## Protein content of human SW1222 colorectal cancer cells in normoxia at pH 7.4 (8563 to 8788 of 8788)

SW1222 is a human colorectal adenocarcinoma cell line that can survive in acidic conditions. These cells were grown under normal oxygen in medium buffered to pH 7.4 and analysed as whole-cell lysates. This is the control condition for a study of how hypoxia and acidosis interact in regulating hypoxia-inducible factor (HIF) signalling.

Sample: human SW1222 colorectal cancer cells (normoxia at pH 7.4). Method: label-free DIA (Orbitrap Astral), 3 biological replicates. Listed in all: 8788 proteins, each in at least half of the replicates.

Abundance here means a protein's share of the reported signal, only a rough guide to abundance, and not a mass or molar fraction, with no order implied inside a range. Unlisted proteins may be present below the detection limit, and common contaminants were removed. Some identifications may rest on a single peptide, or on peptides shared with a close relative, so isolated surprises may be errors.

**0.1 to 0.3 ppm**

| gene | accession |
| --- | --- |
| ADGRL1 | O94910 |
| ADIPOR1 | Q96A54 |
| ADSS1 | Q8N142 |
| ANAPC11 | Q9NYG5 |
| BOK | Q9UMX3 |
| CACNA2D1 | P54289 |
| CHIC2 | Q9UKJ5 |
| CLDND1 | Q9NY35 |
| CNTLN | Q9NXG0 |
| CST4 | P01036 |
| CTIF | O43310 |
| DESI2 | Q9BSY9 |
| DIXDC1 | Q155Q3 |
| DTD2 | Q96FN9 |
| DTWD1 | Q8N5C7 |
| E2F2 | Q14209 |
| ERVMER34-1 | Q9H9K5 |
| F9 | P00740 |
| FAAH2 | Q6GMR7 |
| FAM110C | Q1W6H9 |
| FUT2 | Q10981 |
| GASK1B | Q6UWH4 |
| GLCCI1 | Q86VQ1 |
| GRHL1 | Q9NZI5 |
| IRF5 | Q13568 |
| KIRREL1 | Q96J84 |
| MDM2 | Q00987 |
| MFSD14A | Q96MC6 |
| MIDN | Q504T8 |
| MRC2 | Q9UBG0 |
| MRPS33 | Q9Y291 |
| NAA11 | Q9BSU3 |
| NCAM1 | P13591 |
| NEK1 | Q96PY6 |
| NLK | Q9UBE8 |
| NOL3 | O60936 |
| PADI3 | Q9ULW8 |
| PHTF2 | Q8N3S3 |
| POLH | Q9Y253 |
| PPP2R3A | Q06190 |
| PPRC1 | Q5VV67 |
| RAB11FIP2 | Q7L804 |
| RANBP17 | Q9H2T7 |
| RASA3 | Q14644 |
| RNF135 | Q8IUD6 |
| RNF5 | Q99942 |
| RNF8 | O76064 |
| SAYSD1 | Q9NPB0 |
| SEC61A2 | Q9H9S3 |
| SESN2 | P58004 |
| SESTD1 | Q86VW0 |
| SHH | Q15465 |
| SLC35C1 | Q96A29 |
| SLC44A3 | Q8N4M1 |
| SNX16 | P57768 |
| SPRY2 | O43597 |
| TENT5C | Q5VWP2 |
| TIMM9 | Q9Y5J7 |
| TLE6 | Q9H808 |
| TSPAN31 | Q12999 |
| TTC22 | Q5TAA0 |
| TTLL4 | Q14679 |
| TULP4 | Q9NRJ4 |
| UBD | O15205 |
| UGCG | Q16739 |
| ZBTB12 | Q9Y330 |
| ZBTB8A | Q96BR9 |
| ZDHHC8 | Q9ULC8 |
| ZNF140 | P52738 |
| ZNF263 | O14978 |
| ZNF275 | Q9NSD4 |
| ZNF320 | A2RRD8 |
| ZNF362 | Q5T0B9 |
| ZNF561 | Q8N587 |
| ZNF594 | Q96JF6 |
| ZXDB | P98169 |

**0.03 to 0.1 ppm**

| gene | protein id |
| --- | --- |
| ABHD13 | Q7L211 |
| AHI1 | Q8N157 |
| AKIRIN2 | Q53H80 |
| ARHGEF35 | A5YM69 |
| ATMIN | O43313 |
| BCL2L2 | Q92843 |
| BET1L | Q9NYM9 |
| C1orf21 | Q9H246 |
| CACNB3 | P54284 |
| CDKL5 | O76039 |
| CLDN2 | P57739 |
| CMC4 | P56277 |
| CPEB2 | Q7Z5Q1 |
| CTDSP1 | Q9GZU7 |
| CUEDC1 | Q9NWM3 |
| CYB5D2 | Q8WUJ1 |
| CYSRT1 | A8MQ03 |
| DALRD3 | Q5D0E6 |
| DCLRE1C | Q96SD1 |
| DCN | P07585 |
| DEDD | O75618 |
| DGKH | Q86XP1 |
| DNMT3B | Q9UBC3 |
| DYRK2 | Q92630 |
| ETAA1 | Q9NY74 |
| FAM117A | Q9C073 |
| FANCE | Q9HB96 |
| FBXO34 | Q9NWN3 |
| FKBP7 | Q9Y680 |
| FOXD2 | O60548 |
| GAS7 | O60861 |
| GCH1 | P30793 |
| GLI4 | P10075 |
| GMCL1 | Q96IK5 |
| GPRIN1 | Q7Z2K8 |
| HIPK1 | Q86Z02 |
| HOXA11 | P31270 |
| HRH1 | P35367 |
| IDNK | Q5T6J7 |
| IFIT5 | Q13325 |
| IKZF5 | Q9H5V7 |
| INPP5J | Q15735 |
| JAG2 | Q9Y219 |
| JRKL | Q9Y4A0 |
| KIAA1586 | Q9HCI6 |
| KIF24 | Q5T7B8 |
| KLHL21 | Q9UJP4 |
| LARGE1 | O95461 |
| LRRC8B | Q6P9F7 |
| MAP3K8 | P41279 |
| MASP1 | P48740 |
| MED21 | Q13503 |
| MFSD13A | Q14CX5 |
| NAPB | Q9H115 |
| NOS2 | P35228 |
| NR1H2 | P55055 |
| NXT1 | Q9UKK6 |
| OAZ2 | O95190 |
| PCSK7 | Q16549 |
| PIAS3 | Q9Y6X2 |
| PIF1 | Q9H611 |
| PLEKHA8 | Q96JA3 |
| PNRC1 | Q12796 |
| POGLUT2 | Q6UW63 |
| PPDPF | Q9H3Y8 |
| PPP1R3E | Q9H7J1 |
| R3HCC1 | Q9Y3T6 |
| RADX | Q6NSI4 |
| RGPD8 | O14715 |
| RNF223 | E7ERA6 |
| ROGDI | Q9GZN7 |
| RPLP1 | P05386 |
| RTN4RL1 | Q86UN2 |
| SETD5 | Q9C0A6 |
| SH2B3 | Q9UQQ2 |
| SIAH2 | O43255 |
| SIM2 | Q14190 |
| SLC27A1 | Q6PCB7 |
| SLC39A1 | Q9NY26 |
| SLCO2B1 | O94956 |
| SLF1 | Q9BQI6 |
| SMARCA1 | P28370 |
| SPON1 | Q9HCB6 |
| SPRED1 | Q7Z699 |
| STK40 | Q8N2I9 |
| STYK1 | Q6J9G0 |
| TAF10 | Q12962 |
| THAP7 | Q9BT49 |
| TIGD1 | Q96MW7 |
| TMEM115 | Q12893 |
| TMEM175 | Q9BSA9 |
| TNXB | P22105 |
| TPGS1 | Q6ZTW0 |
| TRAIP | Q9BWF2 |
| TRIM39 | Q9HCM9 |
| TRIM8 | Q9BZR9 |
| TYRO3 | Q06418 |
| UMAD1 | C9J7I0 |
| UQCC2 | Q9BRT2 |
| USP21 | Q9UK80 |
| VSIR | Q9H7M9 |
| ZBTB45 | Q96K62 |
| ZCCHC3 | Q9NUD5 |
| ZKSCAN3 | Q9BRR0 |
| ZMYND19 | Q96E35 |
| ZNF136 | P52737 |
| ZNF174 | Q15697 |
| ZNF232 | Q9UNY5 |
| ZNF236 | Q9UL36 |
| ZNF350 | Q9GZX5 |
| ZNF446 | Q9NWS9 |
| ZNF525 | Q8N782 |
| ZNF624 | Q9P2J8 |
| ZNF649 | Q9BS31 |
| ZNF684 | Q5T5D7 |
| ZNF688 | P0C7X2 |
| ZNF707 | Q96C28 |
| ZNF765 | Q7L2R6 |
| ZNF850 | A8MQ14 |

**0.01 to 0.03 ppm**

| gene name | accession |
| --- | --- |
| ANO9 | A1A5B4 |
| AVPI1 | Q5T686 |
| CBY1 | Q9Y3M2 |
| IGF2 | P01344 |
| KIF26A | Q9ULI4 |
| LIME1 | Q9H400 |
| MCPH1 | Q8NEM0 |
| MDM1 | Q8TC05 |
| MKS1 | Q9NXB0 |
| NXPH4 | O95158 |
| PKLR | P30613 |
| RASEF | Q8IZ41 |
| RBX1 | P62877 |
| RETN | Q9HD89 |
| ROBO4 | Q8WZ75 |
| RTN4R | Q9BZR6 |
| SLC35D2 | Q76EJ3 |
| STAT5A | P42229 |
| TBC1D1 | Q86TI0 |
| TMEM183A | Q8IXX5 |
| TNFSF10 | P50591 |
| TNKS2 | Q9H2K2 |
| WASF3 | Q9UPY6 |
| XBP1 | P17861 |
| ZNF35 | P13682 |
| ZNF394 | Q53GI3 |
| ZNF627 | Q7L945 |

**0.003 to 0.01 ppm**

| gene | accession |
| --- | --- |
| CACNB1 | Q02641 |
| FAM199X | Q6PEV8 |
| MGAT4A | Q9UM21 |
| MPP2 | Q14168 |